Title: ERAP1, Aminopeptidase in Macaca mulatta

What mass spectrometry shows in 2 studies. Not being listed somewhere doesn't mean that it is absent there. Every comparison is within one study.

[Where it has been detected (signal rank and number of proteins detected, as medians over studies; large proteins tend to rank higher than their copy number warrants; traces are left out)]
- duodenum — rank 1000 of 5900 (1 study)
- spleen — rank 1100 of 6400 (1 study)
- lung — rank 1300 of 6200 (1 study)
- thymus — rank 1300 of 6800 (1 study)
- seminal plasma — rank 710 of 1600 (1 study)
- cecum — rank 1500 of 6500 (1 study)
- fallopian tube — rank 1600 of 6400 (1 study)
- stomach — rank 1800 of 6600 (1 study)
- ileocecum — rank 1700 of 5300 (1 study)
- ovary — rank 1700 of 4400 (1 study)
- uterus — rank 2000 of 4800 (1 study)
- adrenal gland — rank 2700 of 7100 (1 study)
- pituitary gland — rank 2800 of 7200 (1 study)
- liver — rank 2500 of 4900 (1 study)
- facial skin — rank 2100 of 3400 (1 study)
- thyroid gland — rank 2700 of 5000 (1 study)